## Charged multivesicular body protein 4A (CHMP4A), Equus caballus

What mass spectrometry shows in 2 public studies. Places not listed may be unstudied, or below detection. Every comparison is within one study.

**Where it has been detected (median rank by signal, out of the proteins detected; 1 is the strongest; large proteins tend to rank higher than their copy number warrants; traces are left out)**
- myofibroblasts [#1700 of 3200 (1 study)]
- superficial digital flexor tendon [#2300 of 4600 (1 study)]
- deep digital flexor tendon [#2400 of 3900 (1 study)]
- common digital extensor tendon [#2500 of 3800 (1 study)]